Title: CG7834 (CG7834, isoform A), Drosophila melanogaster [Q0KHZ6]

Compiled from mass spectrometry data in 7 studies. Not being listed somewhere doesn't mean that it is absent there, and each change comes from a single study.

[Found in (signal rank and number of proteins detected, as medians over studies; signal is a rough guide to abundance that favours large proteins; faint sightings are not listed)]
  S2R+ cells  #160 of 4200 (1 study)
  whole body  #160 of 3100 (1 study)
  male accessory gland  #240 of 1500 (1 study)
  midgut  #240 of 1400 (1 study)
  trachea  #280 of 700 (1 study)
  female reproductive tract  #430 of 1700 (1 study)

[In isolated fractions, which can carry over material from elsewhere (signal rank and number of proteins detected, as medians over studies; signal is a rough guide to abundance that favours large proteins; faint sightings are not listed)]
  S2 cells, lipid droplets  #360 of 4100 (1 study)

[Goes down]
  salm knockdown vs wild type [indirect flight muscles of adult Drosophila melanogaster]: 1.8-fold (n=2)

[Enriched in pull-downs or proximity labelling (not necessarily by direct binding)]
  Golgi Mgat2-TurboID vs cytosolic V5-TurboID labeling [NeutrAvidin pull-downs of biotinylated proteins from fat body of Drosophila melanogaster larvae 6 h after wing imaginal disc ablation]: 4.9-fold (n=3)
  ER BirA*G3-ER vs cytosolic V5-TurboID labeling [NeutrAvidin pull-downs of biotinylated proteins from fat body of Drosophila melanogaster larvae 6 h after wing imaginal disc ablation]: 4.6-fold (n=3)
  Golgi Mgat2-TurboID vs lacZ without TurboID [NeutrAvidin pull-downs of biotinylated proteins from fat body of non-ablated Drosophila melanogaster larvae, sampled at the 0 h time point]: 8.3-fold (n=3)

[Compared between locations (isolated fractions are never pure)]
  jump muscle vs flight muscle [Drosophila melanogaster]: 3.7-fold lower (n=2)